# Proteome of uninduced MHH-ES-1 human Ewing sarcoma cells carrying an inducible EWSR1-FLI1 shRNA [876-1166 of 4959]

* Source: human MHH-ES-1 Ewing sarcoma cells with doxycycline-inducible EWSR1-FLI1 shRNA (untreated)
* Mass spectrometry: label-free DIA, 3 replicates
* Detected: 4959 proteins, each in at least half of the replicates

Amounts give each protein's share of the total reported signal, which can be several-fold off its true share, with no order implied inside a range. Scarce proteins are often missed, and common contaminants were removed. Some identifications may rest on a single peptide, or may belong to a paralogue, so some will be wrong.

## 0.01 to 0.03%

| gene | accession | description |
| --- | --- | --- |
| AASS | Q9UDR5 | Alpha-aminoadipic semialdehyde synthase, mitochondrial |
| ABCF2 | Q9UG63 | ATP-binding cassette sub-family F member 2 |
| ACADM | P11310 | Medium-chain specific acyl-CoA dehydrogenase, mitochondrial |
| ACTL6A | O96019 | Actin-like protein 6A |
| ACTR1A | P61163 | Alpha-centractin |
| AIMP2 | Q13155 | Aminoacyl tRNA synthase complex-interacting multifunctional protein 2 |
| ALDH1L1 | O75891 | Cytosolic 10-formyltetrahydrofolate dehydrogenase |
| ALDH3A2 | P51648 | Aldehyde dehydrogenase family 3 member A2 |
| ANXA11 | P50995 | Annexin A11 |
| ANXA7 | P20073 | Annexin A7 |
| AP2A2 | O94973 | AP-2 complex subunit alpha-2 |
| AP2M1 | Q96CW1 | AP-2 complex subunit mu |
| AP3B1 | O00203 | AP-3 complex subunit beta-1 |
| APMAP | Q9HDC9 | Adipocyte plasma membrane-associated protein |
| APRT | P07741 | Adenine phosphoribosyltransferase |
| ARF4 | P18085 | ADP-ribosylation factor 4 |
| ARHGEF1 | Q92888 | Rho guanine nucleotide exchange factor 1 |
| ARHGEF2 | Q92974 | Rho guanine nucleotide exchange factor 2 |
| ARPC4 | P59998 | Actin-related protein 2/3 complex subunit 4 |
| ASAP2 | O43150 | Arf-GAP with SH3 domain, ANK repeat and PH domain-containing protein 2 |
| ASS1 | P00966 | Argininosuccinate synthase |
| ATAD3A | Q9NVI7 | ATPase family AAA domain-containing protein 3A |
| ATP5MG | O75964 | ATP synthase F(0) complex subunit g, mitochondrial |
| ATP5PB | P24539 | ATP synthase peripheral stalk subunit b, mitochondrial |
| ATP6V1B2 | P21281 | V-type proton ATPase subunit B, brain isoform |
| ATP6V1C1 | P21283 | V-type proton ATPase subunit C 1 |
| BAG3 | O95817 | BAG family molecular chaperone regulator 3 |
| BARD1 | Q99728 | BRCA1-associated RING domain protein 1 |
| BCAP31 | P51572 | B-cell receptor-associated protein 31 |
| BCAS3 | Q9H6U6 | BCAS3 microtubule associated cell migration factor |
| BCAT1 | P54687 | Branched-chain-amino-acid aminotransferase, cytosolic |
| BLVRA | P53004 | Biliverdin reductase A |
| BOD1L1 | Q8NFC6 | Biorientation of chromosomes in cell division protein 1-like 1 |
| BPNT1 | O95861 | 3'(2'),5'-bisphosphate nucleotidase 1 |
| BZW1 | Q7L1Q6 | eIF5-mimic protein 2 |
| BZW2 | Q9Y6E2 | eIF5-mimic protein 1 |
| CALD1 | Q05682 | Caldesmon |
| CAMSAP2 | Q08AD1 | Calmodulin-regulated spectrin-associated protein 2 |
| CBR3 | O75828 | Carbonyl reductase [NADPH] 3 |
| CBX3 | Q13185 | Chromobox protein homolog 3 |
| CCAR1 | Q8IX12 | Cell division cycle and apoptosis regulator protein 1 |
| CCDC47 | Q96A33 | PAT complex subunit CCDC47 |
| CNN2 | Q99439 | Calponin-2 |
| CNOT1 | A5YKK6 | CCR4-NOT transcription complex subunit 1 |
| COL15A1 | P39059 | Collagen alpha-1(XV) chain |
| COPE | O14579 | Coatomer subunit epsilon |
| COPS3 | Q9UNS2 | COP9 signalosome complex subunit 3 |
| COPS4 | Q9BT78 | COP9 signalosome complex subunit 4 |
| CPNE3 | O75131 | Copine-3 |
| CPSF1 | Q10570 | Cleavage and polyadenylation specificity factor subunit 1 |
| CPSF3 | Q9UKF6 | Cleavage and polyadenylation specificity factor subunit 3 |
| CPSF6 | Q16630 | Cleavage and polyadenylation specificity factor subunit 6 |
| CPT1A | P50416 | Carnitine O-palmitoyltransferase 1, liver isoform |
| CRK | P46108 | Adapter molecule crk |
| CRKL | P46109 | Crk-like protein |
| CSNK2A2 | P19784 | Casein kinase II subunit alpha' |
| CSNK2B | P67870 | Casein kinase II subunit beta |
| CTNNA1 | P35221 | Catenin alpha-1 |
| CUL3 | Q13618 | Cullin-3 |
| CYCS | P99999 | Cytochrome c |
| DAZAP1 | Q96EP5 | DAZ-associated protein 1 |
| DCTN2 | Q13561 | Dynactin subunit 2 |
| DDX27 | Q96GQ7 | Probable ATP-dependent RNA helicase DDX27 |
| DEK | P35659 | Protein DEK |
| DENND4A | Q7Z401 | C-myc promoter-binding protein |
| DHCR7 | Q9UBM7 | 7-dehydrocholesterol reductase |
| DLAT | P10515 | Dihydrolipoyllysine-residue acetyltransferase component of pyruvate dehydrogenase complex, mitochondrial |
| DNAAF5 | Q86Y56 | Dynein axonemal assembly factor 5 |
| DNAJA2 | O60884 | DnaJ homolog subfamily A member 2 |
| DNAJB4 | Q9UDY4 | DnaJ homolog subfamily B member 4 |
| DNAJC9 | Q8WXX5 | DnaJ homolog subfamily C member 9 |
| DOHH | Q9BU89 | Deoxyhypusine hydroxylase |
| DPP3 | Q9NY33 | Dipeptidyl peptidase 3 |
| DRG1 | Q9Y295 | Developmentally-regulated GTP-binding protein 1 |
| DUT | P33316 | Deoxyuridine 5'-triphosphate nucleotidohydrolase, mitochondrial |
| DYNC1LI2 | O43237 | Cytoplasmic dynein 1 light intermediate chain 2 |
| ECHS1 | P30084 | Enoyl-CoA hydratase, mitochondrial |
| ECPAS | Q5VYK3 | Proteasome adapter and scaffold protein ECM29 |
| EEA1 | Q15075 | Early endosome antigen 1 |
| EFNB1 | P98172 | Ephrin-B1 |
| EIF2S3 | P41091 | Eukaryotic translation initiation factor 2 subunit 3 |
| EIF4A2 | Q14240 | Eukaryotic initiation factor 4A-II |
| ELP1 | O95163 | Elongator complex protein 1 |
| EMD | P50402 | Emerin |
| EML4 | Q9HC35 | Echinoderm microtubule-associated protein-like 4 |
| ERP44 | Q9BS26 | Endoplasmic reticulum resident protein 44 |
| ETFA | P13804 | Electron transfer flavoprotein subunit alpha, mitochondrial |
| ETFB | P38117 | Electron transfer flavoprotein subunit beta |
| FAM167B | Q9BTA0 | Protein FAM167B |
| FBLL1 | A6NHQ2 | RNA 2'-O-methyltransferase FBLL1 |
| FCF1 | Q9Y324 | rRNA-processing protein FCF1 homolog |
| FDFT1 | P37268 | Squalene synthase |
| FKBP3 | Q00688 | Peptidyl-prolyl cis-trans isomerase FKBP3 |
| FLII | Q13045 | Protein flightless-1 homolog |
| FTSJ3 | Q8IY81 | pre-rRNA 2'-O-ribose RNA methyltransferase FTSJ3 |
| GATAD2B | Q8WXI9 | Transcriptional repressor p66-beta |
| GBF1 | Q92538 | Golgi-specific brefeldin A-resistance guanine nucleotide exchange factor 1 |
| GEMIN5 | Q8TEQ6 | Gem-associated protein 5 |
| GNAI3 | P08754 | Guanine nucleotide-binding protein G(i) subunit alpha-3 |
| GOT1 | P17174 | Aspartate aminotransferase, cytoplasmic |
| GRSF1 | Q12849 | G-rich sequence factor 1 |
| GSTM2 | P28161 | Glutathione S-transferase Mu 2 |
| H1-10 | Q92522 | Histone H1.10 |
| HADH | Q16836 | Hydroxyacyl-coenzyme A dehydrogenase, mitochondrial |
| HARS1 | P12081 | Histidine--tRNA ligase, cytoplasmic |
| HEATR1 | Q9H583 | HEAT repeat-containing protein 1 |
| HMGA1 | P17096 | High mobility group protein HMG-I/HMG-Y |
| HMGCS1 | Q01581 | Hydroxymethylglutaryl-CoA synthase, cytoplasmic |
| HMGN1 | P05114 | Non-histone chromosomal protein HMG-14 |
| HNRNPH2 | P55795 | Heterogeneous nuclear ribonucleoprotein H2 |
| HPRT1 | P00492 | Hypoxanthine-guanine phosphoribosyltransferase |
| HSD17B4 | P51659 | Peroxisomal multifunctional enzyme type 2 |
| HSPE1 | P61604 | 10 kDa heat shock protein, mitochondrial |
| IDE | P14735 | Insulin-degrading enzyme |
| IDH3B | O43837 | Isocitrate dehydrogenase [NAD] subunit beta, mitochondrial |
| IFIT3 | O14879 | Interferon-induced protein with tetratricopeptide repeats 3 |
| IGF2BP3 | O00425 | Insulin-like growth factor 2 mRNA-binding protein 3 |
| IKBIP | Q70UQ0 | Inhibitor of nuclear factor kappa-B kinase-interacting protein |
| INTS15 | Q96N11 | Integrator complex subunit 15 |
| IPO4 | Q8TEX9 | Importin-4 |
| ITPRID2 | P28290 | Protein ITPRID2 |
| KALRN | O60229 | Kalirin |
| KATNAL2 | Q8IYT4 | Katanin p60 ATPase-containing subunit A-like 2 |
| KLHL7 | Q8IXQ5 | Kelch-like protein 7 |
| KMT2A | Q03164 | Histone-lysine N-methyltransferase 2A |
| KPNA4 | O00629 | Importin subunit alpha-3 |
| KYAT3 | Q6YP21 | Kynurenine--oxoglutarate transaminase 3 |
| LAP3 | P28838 | Cytosol aminopeptidase |
| LIMA1 | Q9UHB6 | LIM domain and actin-binding protein 1 |
| LMO7 | Q8WWI1 | LIM domain only protein 7 |
| LRRC40 | Q9H9A6 | Leucine-rich repeat-containing protein 40 |
| LSM14B | Q9BX40 | Protein LSM14 homolog B |
| LUC7L3 | O95232 | Luc7-like protein 3 |
| MAGED2 | Q9UNF1 | Melanoma-associated antigen D2 |
| MCTS1 | Q9ULC4 | Malignant T-cell-amplified sequence 1 |
| MDC1 | Q14676 | Mediator of DNA damage checkpoint protein 1 |
| MGST1 | P10620 | Microsomal glutathione S-transferase 1 |
| MGST3 | O14880 | Glutathione S-transferase 3, mitochondrial |
| MOV10 | Q9HCE1 | Helicase MOV-10 |
| MRPL39 | Q9NYK5 | Large ribosomal subunit protein mL39 |
| MRPL45 | Q9BRJ2 | Large ribosomal subunit protein mL45 |
| MT-CO2 | P00403 | Cytochrome c oxidase subunit 2 |
| MTHFD1L | Q6UB35 | Monofunctional C1-tetrahydrofolate synthase, mitochondrial |
| MZT1 | Q08AG7 | Mitotic-spindle organizing protein 1 |
| NACA2 | Q9H009 | Nascent polypeptide-associated complex subunit alpha-2 |
| NADSYN1 | Q6IA69 | Glutamine-dependent NAD(+) synthetase |
| NAP1L4 | Q99733 | Nucleosome assembly protein 1-like 4 |
| NCBP1 | Q09161 | Nuclear cap-binding protein subunit 1 |
| NCKAP1 | Q9Y2A7 | Nck-associated protein 1 |
| NDUFS3 | O75489 | NADH dehydrogenase [ubiquinone] iron-sulfur protein 3, mitochondrial |
| NDUFV1 | P49821 | NADH dehydrogenase [ubiquinone] flavoprotein 1, mitochondrial |
| NEDD4L | Q96PU5 | E3 ubiquitin-protein ligase NEDD4-like |
| NLE1 | Q9NVX2 | Notchless protein homolog 1 |
| NLN | Q9BYT8 | Neurolysin, mitochondrial |
| NME2 | P22392 | Nucleoside diphosphate kinase B |
| NMT1 | P30419 | Glycylpeptide N-tetradecanoyltransferase 1 |
| NSFL1C | Q9UNZ2 | NSFL1 cofactor p47 |
| NT5C | Q8TCD5 | 5'(3')-deoxyribonucleotidase, cytosolic type |
| NUP107 | P57740 | Nuclear pore complex protein Nup107 |
| NUP160 | Q12769 | Nuclear pore complex protein Nup160 |
| NUP50 | Q9UKX7 | Nuclear pore complex protein Nup50 |
| NUP98 | P52948 | Nuclear pore complex protein Nup98-Nup96 |
| NVL | O15381 | Nuclear valosin-containing protein-like |
| OGA | O60502 | Protein O-GlcNAcase |
| PABPN1 | Q86U42 | Polyadenylate-binding protein 2 |
| PAFAH1B3 | Q15102 | Platelet-activating factor acetylhydrolase IB subunit alpha1 |
| PAPSS1 | O43252 | Bifunctional 3'-phosphoadenosine 5'-phosphosulfate synthase 1 |
| PC | P11498 | Pyruvate carboxylase, mitochondrial |
| PDHA1 | P08559 | Pyruvate dehydrogenase E1 component subunit alpha, somatic form, mitochondrial |
| PDLIM5 | Q96HC4 | PDZ and LIM domain protein 5 |
| PELP1 | Q8IZL8 | Proline-, glutamic acid- and leucine-rich protein 1 |
| PES1 | O00541 | Pescadillo homolog |
| PFKL | P17858 | ATP-dependent 6-phosphofructokinase, liver type |
| PFKM | P08237 | ATP-dependent 6-phosphofructokinase, muscle type |
| PHYHD1 | Q5SRE7 | Phytanoyl-CoA dioxygenase domain-containing protein 1 |
| PLCB4 | Q15147 | 1-phosphatidylinositol 4,5-bisphosphate phosphodiesterase beta-4 |
| PLOD1 | Q02809 | Procollagen-lysine,2-oxoglutarate 5-dioxygenase 1 |
| PLS3 | P13797 | Plastin-3 |
| PNN | Q9H307 | Pinin |
| PNP | P00491 | Purine nucleoside phosphorylase |
| POGLUT3 | Q7Z4H8 | Protein O-glucosyltransferase 3 |
| POLDIP3 | Q9BY77 | Polymerase delta-interacting protein 3 |
| POLR2A | P24928 | DNA-directed RNA polymerase II subunit RPB1 |
| POLR2B | P30876 | DNA-directed RNA polymerase II subunit RPB2 |
| POP1 | Q99575 | Ribonucleases P/MRP protein subunit POP1 |
| POR | P16435 | NADPH--cytochrome P450 reductase |
| PPIP5K2 | O43314 | Inositol hexakisphosphate and diphosphoinositol-pentakisphosphate kinase 2 |
| PPM1G | O15355 | Protein phosphatase 1G |
| PPME1 | Q9Y570 | Protein phosphatase methylesterase 1 |
| PPP1R12A | O14974 | Protein phosphatase 1 regulatory subunit 12A |
| PPP5C | P53041 | Serine/threonine-protein phosphatase 5 |
| PPP6R3 | Q5H9R7 | Serine/threonine-protein phosphatase 6 regulatory subunit 3 |
| PREP | P48147 | Prolyl endopeptidase |
| PRKAR1A | P10644 | cAMP-dependent protein kinase type I-alpha regulatory subunit |
| PRKCB | P05771 | Protein kinase C beta type |
| PRPF3 | O43395 | U4/U6 small nuclear ribonucleoprotein Prp3 |
| PRPF40A | O75400 | Pre-mRNA-processing factor 40 homolog A |
| PRRC2A | P48634 | Protein PRRC2A |
| PSMB3 | P49720 | Proteasome subunit beta type-3 |
| PSMD4 | P55036 | 26S proteasome non-ATPase regulatory subunit 4 |
| PSMD6 | Q15008 | 26S proteasome non-ATPase regulatory subunit 6 |
| PSME3 | P61289 | Proteasome activator complex subunit 3 |
| PTMS | P20962 | Parathymosin |
| PTPN11 | Q06124 | Tyrosine-protein phosphatase non-receptor type 11 |
| PYCR3 | Q53H96 | Pyrroline-5-carboxylate reductase 3 |
| PYGB | P11216 | Glycogen phosphorylase, brain form |
| RAB14 | P61106 | Ras-related protein Rab-14 |
| RAB21 | Q9UL25 | Ras-related protein Rab-21 |
| RAB35 | Q15286 | Ras-related protein Rab-35 |
| RAD23A | P54725 | UV excision repair protein RAD23 homolog A |
| RAD50 | Q92878 | DNA repair protein RAD50 |
| RALGPS2 | Q86X27 | Ras-specific guanine nucleotide-releasing factor RalGPS2 |
| RALY | Q9UKM9 | RNA-binding protein Raly |
| RAVER1 | Q8IY67 | Ribonucleoprotein PTB-binding 1 |
| RBM3 | P98179 | RNA-binding protein 3 |
| RCN1 | Q15293 | Reticulocalbin-1 |
| RDH11 | Q8TC12 | Retinol dehydrogenase 11 |
| RECQL | P46063 | ATP-dependent DNA helicase Q1 |
| RECQL5 | O94762 | ATP-dependent DNA helicase Q5 |
| RIF1 | Q5UIP0 | Telomere-associated protein RIF1 |
| RPA2 | P15927 | Replication protein A 32 kDa subunit |
| RPL37A | P61513 | Large ribosomal subunit protein eL43 |
| RPRD2 | Q5VT52 | Regulation of nuclear pre-mRNA domain-containing protein 2 |
| RPS12 | P25398 | Small ribosomal subunit protein eS12 |
| RRP1B | Q14684 | Ribosomal RNA processing protein 1 homolog B |
| RTRAF | Q9Y224 | RNA transcription, translation and transport factor protein |
| SARNP | P82979 | SAP domain-containing ribonucleoprotein |
| SCAMP3 | O14828 | Secretory carrier-associated membrane protein 3 |
| SCD | O00767 | Stearoyl-CoA desaturase |
| SCRN1 | Q12765 | Secernin-1 |
| SEC63 | Q9UGP8 | Translocation protein SEC63 homolog |
| SF3B4 | Q15427 | Splicing factor 3B subunit 4 |
| SFXN1 | Q9H9B4 | Sideroflexin-1 |
| SH3GL1 | Q99961 | Endophilin-A2 |
| SLC25A5 | P05141 | ADP/ATP translocase 2 |
| SLC26A6 | Q9BXS9 | Solute carrier family 26 member 6 |
| SMAP | O00193 | Small acidic protein |
| SMARCA4 | P51532 | SWI/SNF-related matrix-associated actin-dependent regulator of chromatin subfamily A member 4 |
| SMARCA5 | O60264 | SWI/SNF-related matrix-associated actin-dependent regulator of chromatin subfamily A member 5 |
| SMARCC1 | Q92922 | SWI/SNF complex subunit SMARCC1 |
| SMARCD1 | Q96GM5 | SWI/SNF-related matrix-associated actin-dependent regulator of chromatin subfamily D member 1 |
| SMS | P52788 | Spermine synthase |
| SMU1 | Q2TAY7 | WD40 repeat-containing protein SMU1 |
| SNX1 | Q13596 | Sorting nexin-1 |
| SNX2 | O60749 | Sorting nexin-2 |
| SNX5 | Q9Y5X3 | Sorting nexin-5 |
| SON | P18583 | Protein SON |
| SRCAP | Q6ZRS2 | Helicase SRCAP |
| SRSF2 | Q01130 | Serine/arginine-rich splicing factor 2 |
| SRSF6 | Q13247 | Serine/arginine-rich splicing factor 6 |
| SSBP1 | Q04837 | Single-stranded DNA-binding protein, mitochondrial |
| SSR4 | P51571 | Translocon-associated protein subunit delta |
| STOM | P27105 | Stomatin |
| SUB1 | P53999 | Activated RNA polymerase II transcriptional coactivator p15 |
| SUPT5H | O00267 | Transcription elongation factor SPT5 |
| SYNE1 | Q8NF91 | Nesprin-1 |
| TBRG4 | Q969Z0 | FAST kinase domain-containing protein 4 |
| TCEA1 | P23193 | Transcription elongation factor A protein 1 |
| TCERG1 | O14776 | Transcription elongation regulator 1 |
| THOC2 | Q8NI27 | THO complex subunit 2 |
| THOP1 | P52888 | Thimet oligopeptidase |
| TMED10 | P49755 | Transmembrane emp24 domain-containing protein 10 |
| TNPO3 | Q9Y5L0 | Transportin-3 |
| TOMM40 | O96008 | Mitochondrial import receptor subunit TOM40 homolog |
| TOP2A | P11388 | DNA topoisomerase 2-alpha |
| TPD52 | P55327 | Tumor protein D52 |
| TRIP6 | Q15654 | Thyroid receptor-interacting protein 6 |
| TSFM | P43897 | Elongation factor Ts, mitochondrial |
| TUBA4A | P68366 | Tubulin alpha-4A chain |
| TUBA8 | Q9NY65 | Tubulin alpha-8 chain |
| TUBAL3 | A6NHL2 | Tubulin alpha chain-like 3 |
| TWF1 | Q12792 | Twinfilin-1 |
| UBE2I | P63279 | SUMO-conjugating enzyme UBC9 |
| UBE2K | P61086 | Ubiquitin-conjugating enzyme E2 K |
| UBE4B | O95155 | Ubiquitin conjugation factor E4 B |
| UBXN1 | Q04323 | UBX domain-containing protein 1 |
| UFD1 | Q92890 | Ubiquitin recognition factor in ER-associated degradation protein 1 |
| UFL1 | O94874 | E3 UFM1-protein ligase 1 |
| UGDH | O60701 | UDP-glucose 6-dehydrogenase |
| UMPS | P11172 | Uridine 5'-monophosphate synthase |
| USP15 | Q9Y4E8 | Ubiquitin carboxyl-terminal hydrolase 15 |
| UTP20 | O75691 | Small subunit processome component 20 homolog |
| UTS2 | O95399 | Urotensin-2 |
| VAPA | Q9P0L0 | Vesicle-associated membrane protein-associated protein A |
| VILL | O15195 | Villin-like protein |
| WAPL | Q7Z5K2 | Wings apart-like protein homolog |
| WDR12 | Q9GZL7 | Ribosome biogenesis protein WDR12 |
| WTAP | Q15007 | Pre-mRNA-splicing regulator WTAP |
| XPO7 | Q9UIA9 | Exportin-7 |
| ZC3H11A | O75152 | Zinc finger CCCH domain-containing protein 11A |
| ZNF326 | Q5BKZ1 | DBIRD complex subunit ZNF326 |